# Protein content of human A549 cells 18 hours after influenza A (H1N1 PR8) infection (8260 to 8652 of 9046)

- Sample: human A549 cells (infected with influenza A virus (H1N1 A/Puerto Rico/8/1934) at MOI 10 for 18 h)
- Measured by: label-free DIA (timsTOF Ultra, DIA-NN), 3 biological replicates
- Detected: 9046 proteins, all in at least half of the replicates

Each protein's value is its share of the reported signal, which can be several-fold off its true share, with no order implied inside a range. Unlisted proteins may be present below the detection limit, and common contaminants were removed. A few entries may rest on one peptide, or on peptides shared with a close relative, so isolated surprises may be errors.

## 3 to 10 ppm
- ABCA7, Phospholipid-transporting ATPase ABCA7
- ABCB1, ATP-dependent translocase ABCB1
- ABCC10, ATP-binding cassette sub-family C member 10
- ABCC5, ATP-binding cassette sub-family C member 5
- ADAM28, Disintegrin and metalloproteinase domain-containing protein 28
- ADM, Pro-adrenomedullin
- AGAP1, Arf-GAP with GTPase, ANK repeat and PH domain-containing protein 1
- ALKBH8, tRNA (carboxymethyluridine(34)-5-O)-methyltransferase ALKBH8
- ANKRD44, Serine/threonine-protein phosphatase 6 regulatory ankyrin repeat subunit B
- ANKRD54, Ankyrin repeat domain-containing protein 54
- ARHGAP42, Rho GTPase-activating protein 42
- ASB8, Ankyrin repeat and SOCS box protein 8
- ASF1B, Histone chaperone ASF1B
- ATP13A2, Polyamine-transporting ATPase 13A2
- B4GALT3, Beta-1,4-galactosyltransferase 3
- BATF2, Basic leucine zipper transcriptional factor ATF-like 2
- BRCA1, Breast cancer type 1 susceptibility protein
- BRD9, Bromodomain-containing protein 9
- C19orf25, UPF0449 protein C19orf25
- C1RL, Complement C1r subcomponent-like protein
- CACNG6, Voltage-dependent calcium channel gamma-6 subunit
- CAND2, Cullin-associated NEDD8-dissociated protein 2
- CASP9, Caspase-9
- CCDC32, Coiled-coil domain-containing protein 32
- CCN1, CCN family member 1
- CDC42SE2, CDC42 small effector protein 2
- CENATAC, Centrosomal AT-AC splicing factor
- CENPE, Centromere-associated protein E
- CFI, Complement factor I
- CHTF8, Chromosome transmission fidelity protein 8 homolog
- CLDN2, Claudin-2
- CLK2, Dual specificity protein kinase CLK2
- CNTROB, Centrobin
- COX6A1, Cytochrome c oxidase subunit 6A1, mitochondrial
- CTNNAL1, Alpha-catulin
- DEF8, Differentially expressed in FDCP 8 homolog
- DNAJC6, Auxilin
- DOP1A, Protein DOP1A
- DSC2, Desmocollin-2
- EGFL7, Epidermal growth factor-like protein 7
- ELK1, ETS domain-containing protein Elk-1
- ESCO2, N-acetyltransferase ESCO2
- ESRRA, Steroid hormone receptor ERR1
- ETAA1, Ewing's tumor-associated antigen 1
- EVL, Ena/VASP-like protein
- FMNL3, Formin-like protein 3
- FOS, Protein c-Fos
- FRS2, Fibroblast growth factor receptor substrate 2
- GOLGA7B, Golgin subfamily A member 7B
- GRAMD2B, GRAM domain-containing protein 2B
- HACE1, E3 ubiquitin-protein ligase HACE1
- HECW2, E3 ubiquitin-protein ligase HECW2
- HLA-F, HLA class I histocompatibility antigen, alpha chain F
- HMBOX1, Homeobox-containing protein 1
- HOGA1, 4-hydroxy-2-oxoglutarate aldolase, mitochondrial
- HPDL, 4-hydroxyphenylpyruvate dioxygenase-like protein
- HRH1, Histamine H1 receptor
- HSD17B14, L-fucose dehydrogenase
- HSF2, Heat shock factor protein 2
- IGSF8, Immunoglobulin superfamily member 8
- IKBKE, Inhibitor of nuclear factor kappa-B kinase subunit epsilon
- IL10RB, Interleukin-10 receptor subunit beta
- IMMP1L, Mitochondrial inner membrane protease subunit 1
- INO80E, INO80 complex subunit E
- INSR, Insulin receptor
- JMJD4, 2-oxoglutarate and iron-dependent oxygenase JMJD4
- JMJD7, Bifunctional peptidase and (3S)-lysyl hydroxylase JMJD7
- KCTD2, BTB/POZ domain-containing protein KCTD2
- KDM4C, Lysine-specific demethylase 4C
- KLF13, Krueppel-like factor 13
- KLHL18, Kelch-like protein 18
- KLHL31, Kelch-like protein 31
- LATS2, Serine/threonine-protein kinase LATS2
- LCORL, Ligand-dependent nuclear receptor corepressor-like protein
- LEPROT, Leptin receptor gene-related protein
- LHFPL2, LHFPL tetraspan subfamily member 2 protein
- LIN28B, Protein lin-28 homolog B
- LONRF2, LON peptidase N-terminal domain and RING finger protein 2
- LRFN1, Leucine-rich repeat and fibronectin type III domain-containing protein 1
- MAP2K5, Dual specificity mitogen-activated protein kinase kinase 5
- MAP3K5, Mitogen-activated protein kinase kinase kinase 5
- MAP3K8, Mitogen-activated protein kinase kinase kinase 8
- MAPK8IP3, C-Jun-amino-terminal kinase-interacting protein 3
- MBLAC1, Metallo-beta-lactamase domain-containing protein 1
- MEF2C, Myocyte-specific enhancer factor 2C
- METAP1D, Methionine aminopeptidase 1D, mitochondrial
- MGAT5, Alpha-1,6-mannosylglycoprotein 6-beta-N-acetylglucosaminyltransferase A
- MINDY1, Ubiquitin carboxyl-terminal hydrolase MINDY-1
- MT-CO1, Cytochrome c oxidase subunit 1
- MTMR11, Myotubularin-related protein 11
- MVB12B, Multivesicular body subunit 12B
- NAA80, N-alpha-acetyltransferase 80
- NAT9, Alpha/beta-tubulin-N-acetyltransferase 9
- NEK3, Serine/threonine-protein kinase Nek3
- NLK, Serine/threonine-protein kinase NLK
- NR4A2, Nuclear receptor subfamily 4 group A member 2
- OSGIN1, Oxidative stress-induced growth inhibitor 1
- PAIP2, Polyadenylate-binding protein-interacting protein 2
- PANX1, Pannexin-1
- PASK, PAS domain-containing serine/threonine-protein kinase
- PER1, Period circadian protein homolog 1
- PEX11G, Peroxisomal membrane protein 11C
- PHF19, PHD finger protein 19
- PHLPP2, PH domain leucine-rich repeat-containing protein phosphatase 2
- PHYHIPL, Phytanoyl-CoA hydroxylase-interacting protein-like
- PKIB, cAMP-dependent protein kinase inhibitor beta
- PLCXD3, PI-PLC X domain-containing protein 3
- PLEKHH3, Pleckstrin homology domain-containing family H member 3
- POLM, DNA-directed DNA/RNA polymerase mu
- PRDM11, PR domain-containing protein 11
- PREX1, Phosphatidylinositol 3,4,5-trisphosphate-dependent Rac exchanger 1 protein
- PUSL1, tRNA pseudouridine synthase-like 1
- RAB20, Ras-related protein Rab-20
- RASGRF2, Ras-specific guanine nucleotide-releasing factor 2
- RBP7, Retinoid-binding protein 7
- RECQL4, ATP-dependent DNA helicase Q4
- RGS12, Regulator of G-protein signaling 12
- RNF166, E3 ubiquitin-protein ligase RNF166
- RNF19A, E3 ubiquitin-protein ligase RNF19A
- RNF26, E3 ubiquitin-protein ligase RNF26
- RNF8, E3 ubiquitin-protein ligase RNF8
- S1PR3, Sphingosine 1-phosphate receptor 3
- SCIN, Scinderin
- SIKE1, Suppressor of IKBKE 1
- SLC22A5, Organic cation/carnitine transporter 2
- SLC25A28, Mitoferrin-2
- SLC25A38, Mitochondrial glycine transporter
- SLC35C2, Solute carrier family 35 member C2
- SLC41A2, Solute carrier family 41 member 2
- SNAPC1, snRNA-activating protein complex subunit 1
- SPC25, Kinetochore protein Spc25
- STK16, Serine/threonine-protein kinase 16
- STK35, Serine/threonine-protein kinase 35
- STX11, Syntaxin-11
- STYX, Serine/threonine/tyrosine-interacting protein
- SUPT3H, Transcription initiation protein SPT3 homolog
- SUV39H2, Histone-lysine N-methyltransferase SUV39H2
- SYS1, Protein SYS1 homolog
- TANGO2, Transport and Golgi organization protein 2 homolog
- TBC1D22B, TBC1 domain family member 22B
- TBKBP1, TANK-binding kinase 1-binding protein 1
- TCTN2, Tectonic-2
- TCTN3, Tectonic-3
- THBD, Thrombomodulin
- TMEM39A, Transmembrane protein 39A
- TRAPPC6A, Trafficking protein particle complex subunit 6A
- TRDMT1, tRNA (cytosine(38)-C(5))-methyltransferase
- TRPC4AP, Short transient receptor potential channel 4-associated protein
- TSPAN9, Tetraspanin-9
- TTC3, E3 ubiquitin-protein ligase TTC3
- TTC39A, Tetratricopeptide repeat protein 39A
- TUB, Tubby protein homolog
- UBE2J1, Ubiquitin-conjugating enzyme E2 J1
- UVSSA, UV-stimulated scaffold protein A
- VHL, von Hippel-Lindau disease tumor suppressor
- ZBTB34, Zinc finger and BTB domain-containing protein 34
- ZBTB40, Zinc finger and BTB domain-containing protein 40
- ZBTB9, Zinc finger and BTB domain-containing protein 9
- ZDHHC14, Palmitoyltransferase ZDHHC14
- ZNF146, Zinc finger protein OZF

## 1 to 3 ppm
- ABCA12, Glucosylceramide transporter ABCA12
- ABCA2, ATP-binding cassette sub-family A member 2
- ACVR1B, Activin receptor type-1B
- ADARB1, Double-stranded RNA-specific editase 1
- AHI1, Jouberin
- AKAP5, A-kinase anchor protein 5
- ALDH1A2, Retinal dehydrogenase 2
- ALDH3B2, Aldehyde dehydrogenase family 3 member B2
- ALG1L2, Putative glycosyltransferase ALG1L2
- ALPK1, Alpha-protein kinase 1
- ALS2CL, ALS2 C-terminal-like protein
- ANAPC15, Anaphase-promoting complex subunit 15
- ANKRD13C, Ankyrin repeat domain-containing protein 13C
- ANKRD13D, Ankyrin repeat domain-containing protein 13D
- APBB1IP, Amyloid beta A4 precursor protein-binding family B member 1-interacting protein
- APOL3, Apolipoprotein L3
- AR, Androgen receptor
- ARAP2, Arf-GAP with Rho-GAP domain, ANK repeat and PH domain-containing protein 2
- ARHGAP31, Rho GTPase-activating protein 31
- ARHGAP32, Rho GTPase-activating protein 32
- ARHGAP44, Rho GTPase-activating protein 44
- ARID5B, AT-rich interactive domain-containing protein 5B
- ARNT, Aryl hydrocarbon receptor nuclear translocator
- ATOSA, Atos homolog protein A
- ATXN7, Ataxin-7
- BAHD1, Bromo adjacent homology domain-containing 1 protein
- BFAR, Bifunctional apoptosis regulator
- BSCL2, Seipin
- BUB1, Mitotic checkpoint serine/threonine-protein kinase BUB1
- C2orf42, Uncharacterized protein C2orf42
- CAV2, Caveolin-2
- CD99, CD99 antigen
- CDK18, Cyclin-dependent kinase 18
- CDNF, Cerebral dopamine neurotrophic factor
- CENPL, Centromere protein L
- CEP83, Centrosomal protein of 83 kDa
- CHIC1, Cysteine-rich hydrophobic domain-containing protein 1
- CHKB, Choline/ethanolamine kinase
- CHST10, Carbohydrate sulfotransferase 10
- CHST12, Carbohydrate sulfotransferase 12
- CLSTN1, Calsyntenin-1
- CMTM3, CKLF-like MARVEL transmembrane domain-containing protein 3
- CMTM4, CKLF-like MARVEL transmembrane domain-containing protein 4
- CORO2B, Coronin-2B
- CRACD, Capping protein-inhibiting regulator of actin dynamics
- CREM, cAMP-responsive element modulator
- CRTC3, CREB-regulated transcription coactivator 3
- CRY2, Cryptochrome-2
- CRYAB, Alpha-crystallin B chain
- CYB561, Transmembrane ascorbate-dependent reductase CYB561
- CYB5D2, Neuferricin
- DCBLD1, Discoidin, CUB and LCCL domain-containing protein 1
- DCLRE1C, Protein artemis
- DEPDC5, GATOR1 complex protein DEPDC5
- DGKD, Diacylglycerol kinase delta
- DGKZ, Diacylglycerol kinase zeta
- DLG4, Disks large homolog 4
- DNAAF19, Dynein axonemal assembly factor 19
- DOK1, Docking protein 1
- DSE, Dermatan-sulfate epimerase
- DYSF, Dysferlin
- EFHD1, EF-hand domain-containing protein D1
- EID1, EP300-interacting inhibitor of differentiation 1
- ELL2, RNA polymerase II elongation factor ELL2
- ELOVL4, Very long chain fatty acid elongase 4
- EMP3, Epithelial membrane protein 3
- EPB41L4A, Band 4.1-like protein 4A
- ETS1, Protein C-ets-1
- FAM13A, Protein FAM13A
- FAM171A2, Protein FAM171A2
- FICD, Protein adenylyltransferase FICD
- FOXO3, Forkhead box protein O3
- FSBP, Fibrinogen silencer-binding protein
- GNB4, Guanine nucleotide-binding protein subunit beta-4
- GTF2IRD1, General transcription factor II-I repeat domain-containing protein 1
- GTF2IRD2B, General transcription factor II-I repeat domain-containing protein 2B
- GTSE1, G2 and S phase-expressed protein 1
- HAS3, Hyaluronan synthase 3
- HERC3, Probable E3 ubiquitin-protein ligase HERC3
- HGFAC, Hepatocyte growth factor activator serine protease
- HIVEP2, Transcription factor HIVEP2
- HNF4G, Hepatocyte nuclear factor 4-gamma
- HOXA5, Homeobox protein Hox-A5
- HOXC9, Homeobox protein Hox-C9
- HSPG2, Basement membrane-specific heparan sulfate proteoglycan core protein
- HYLS1, Centriolar and ciliogenesis-associated protein HYLS1
- IER2, Immediate early response gene 2 protein
- IFT70B, Intraflagellar transport protein 70B
- IFTAP, Intraflagellar transport-associated protein
- INSL4, Early placenta insulin-like peptide
- JAG1, Protein jagged-1
- KATNBL1, KATNB1-like protein 1
- KCNK1, Potassium channel subfamily K member 1
- KICS2, KICSTOR subunit 2
- KLF4, Krueppel-like factor 4
- KLHL28, Kelch-like protein 28
- KLRG2, Killer cell lectin-like receptor subfamily G member 2
- LAMP3, Lysosome-associated membrane glycoprotein 3
- LNX2, Ligand of Numb protein X 2
- LRP12, Low-density lipoprotein receptor-related protein 12
- LYSMD1, LysM and putative peptidoglycan-binding domain-containing protein 1
- MAGEE1, Melanoma-associated antigen E1
- MAL2, Protein MAL2
- MAMLD1, Mastermind-like domain-containing protein 1
- MAP3K6, Mitogen-activated protein kinase kinase kinase 6
- MAST3, Microtubule-associated serine/threonine-protein kinase 3
- MBD3L4/MBD3L5, Methyl-CpG-binding domain protein 3-like 4
- MCM8, DNA helicase MCM8
- MDM2, E3 ubiquitin-protein ligase Mdm2
- MED20, Mediator of RNA polymerase II transcription subunit 20
- MEGF8, Multiple epidermal growth factor-like domains protein 8
- MIB2, E3 ubiquitin-protein ligase MIB2
- MNX1, Motor neuron and pancreas homeobox protein 1
- MPLKIP, M-phase-specific PLK1-interacting protein
- MT-ND6, NADH-ubiquinone oxidoreductase chain 6
- MTFR2, Mitochondrial fission regulator 2
- MYC, Myc proto-oncogene protein
- NAA60, N-alpha-acetyltransferase 60
- NAGPA, N-acetylglucosamine-1-phosphodiester alpha-N-acetylglucosaminidase
- NAPRT, Nicotinate phosphoribosyltransferase
- NAT8L, N-acetylaspartate synthetase
- NFKBIL1, NF-kappa-B inhibitor-like protein 1
- NID1, Nidogen-1
- NMNAT3, Nicotinamide/nicotinic acid mononucleotide adenylyltransferase 3
- NOVA2, RNA-binding protein Nova-2
- NPHP4, Nephrocystin-4
- NR5A2, Nuclear receptor subfamily 5 group A member 2
- NUAK1, NUAK family SNF1-like kinase 1
- ODC1, Ornithine decarboxylase
- ORMDL1, ORM1-like protein 1
- PANK1, Pantothenate kinase 1
- PCMTD2, Protein-L-isoaspartate O-methyltransferase domain-containing protein 2
- PDSS1, All trans-polyprenyl-diphosphate synthase PDSS1
- PIAS2, E3 SUMO-protein ligase PIAS2
- PIEZO1, Piezo-type mechanosensitive ion channel component 1
- PIK3R3, Phosphatidylinositol 3-kinase regulatory subunit gamma
- PITX2, Pituitary homeobox 2
- PLEKHJ1, Pleckstrin homology domain-containing family J member 1
- PLSCR4, Phospholipid scramblase 4
- POC1A, POC1 centriolar protein homolog A
- PPARG, Peroxisome proliferator-activated receptor gamma
- PPP1R3B, Protein phosphatase 1 regulatory subunit 3B
- PPP1R3D, Protein phosphatase 1 regulatory subunit 3D
- PPP1R3F, Protein phosphatase 1 regulatory subunit 3F
- PRG4, Proteoglycan 4
- PRIMPOL, DNA-directed primase/polymerase protein
- PRKCE, Protein kinase C epsilon type
- PTPRS, Receptor-type tyrosine-protein phosphatase S
- RASSF5, Ras association domain-containing protein 5
- RASSF6, Ras association domain-containing protein 6
- RASSF9, Ras association domain-containing protein 9
- RCE1, CAAX prenyl protease 2
- RECK, Reversion-inducing cysteine-rich protein with Kazal motifs
- RFXANK, DNA-binding protein RFXANK
- RIT1, GTP-binding protein Rit1
- RMI2, RecQ-mediated genome instability protein 2
- RNFT1, E3 ubiquitin-protein ligase RNFT1
- RTN4RL2, Reticulon-4 receptor-like 2
- RUNX2, Runt-related transcription factor 2
- SAMD4A, Protein Smaug homolog 1
- SCAMP4, Secretory carrier-associated membrane protein 4
- SDK1, Protein sidekick-1
- SENP7, Sentrin-specific protease 7
- SH2D5, SH2 domain-containing protein 5
- SIK2, Serine/threonine-protein kinase SIK2
- SLC16A2, Monocarboxylate transporter 8
- SLC25A37, Mitoferrin-1
- SLC39A11, Zinc transporter ZIP11
- SLC45A4, Solute carrier family 45 member 4
- SLC6A15, Sodium-dependent neutral amino acid transporter B(0)AT2
- SLC8A2, Sodium/calcium exchanger 2
- SMARCA4, SWI/SNF-related matrix-associated actin-dependent regulator of chromatin subfamily A member 4
- SMIM8, Small integral membrane protein 8
- SMTN, Smoothelin
- SNPH, Syntaphilin
- SNX19, Sorting nexin-19
- SPA17, Sperm surface protein Sp17
- SPDEF, SAM pointed domain-containing Ets transcription factor
- SPPL2B, Signal peptide peptidase-like 2B
- SPRED1, Sprouty-related, EVH1 domain-containing protein 1
- SRGAP3, SLIT-ROBO Rho GTPase-activating protein 3
- ST8SIA4, CMP-N-acetylneuraminate-poly-alpha-2,8-sialyltransferase
- STOX2, Storkhead-box protein 2
- SYNPO2, Synaptopodin-2
- TAF1D, TATA box-binding protein-associated factor RNA polymerase I subunit D
- TBX18, T-box transcription factor TBX18
- TCAF2, TRPM8 channel-associated factor 2
- TCEAL8, Transcription elongation factor A protein-like 8
- TCTN1, Tectonic-1
- TERF1, Telomeric repeat-binding factor 1
- TLCD1, TLC domain-containing protein 1
- TLR5, Toll-like receptor 5
- TMCO3, Transmembrane and coiled-coil domain-containing protein 3
- TMEM134, Transmembrane protein 134
- TMEM143, Transmembrane protein 143
- TMEM185B, Transmembrane protein 185B
- TNFRSF21, Tumor necrosis factor receptor superfamily member 21
- TPCN2, Two pore channel protein 2
- TPST2, Protein-tyrosine sulfotransferase 2
- TRAF3IP2, E3 ubiquitin ligase TRAF3IP2
- TRIB1, Tribbles homolog 1
- TRIM9, E3 ubiquitin-protein ligase TRIM9
- TRMO, tRNA (adenine(37)-N6)-methyltransferase
- TRMT12, tRNA wybutosine-synthesizing protein 2 homolog
- TXNRD3, Thioredoxin reductase 3
- UBE2W, Ubiquitin-conjugating enzyme E2 W
- UGT8, 2-hydroxyacylsphingosine 1-beta-galactosyltransferase
- VANGL2, Vang-like protein 2
- VGLL4, Transcription cofactor vestigial-like protein 4
- WDR25, WD repeat-containing protein 25
- WDR72, WD repeat-containing protein 72
- YDJC, Carbohydrate deacetylase
- ZBTB24, Zinc finger and BTB domain-containing protein 24
- ZBTB5, Zinc finger and BTB domain-containing protein 5
- ZC3H12C, Probable ribonuclease ZC3H12C
- ZC3H3, Zinc finger CCCH domain-containing protein 3
- ZFP1, Zinc finger protein 1 homolog
- ZFP30, Zinc finger protein 30 homolog
- ZHX3, Zinc fingers and homeoboxes protein 3
- ZKSCAN4, Zinc finger protein with KRAB and SCAN domains 4
- ZNF124, Zinc finger protein 124
- ZNF264, Zinc finger protein 264
- ZNF398, Zinc finger protein 398
- ZNF428, Zinc finger protein 428
- ZNF444, Zinc finger protein 444
- ZNF597, Zinc finger protein 597
- ZNF627, Zinc finger protein 627
- ZNF732, Zinc finger protein 732
- ZSCAN25, Zinc finger and SCAN domain-containing protein 25
- ZSCAN26, Zinc finger and SCAN domain-containing protein 26
- ZSCAN5A, Zinc finger and SCAN domain-containing protein 5A
- ZSWIM1, Zinc finger SWIM domain-containing protein 1
- ZSWIM6, Zinc finger SWIM domain-containing protein 6